# Cavia porcellus Uncharacterized protein (GSTM3) [A0A286XF83]

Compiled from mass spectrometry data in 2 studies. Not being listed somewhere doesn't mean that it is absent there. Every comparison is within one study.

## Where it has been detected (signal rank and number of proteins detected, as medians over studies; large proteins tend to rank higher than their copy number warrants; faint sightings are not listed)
retina: #180 of 6600 (1 study)
choroid: #260 of 6700 (1 study)
sclera: #310 of 6100 (1 study)
cochlea: #160 of 1300 (1 study)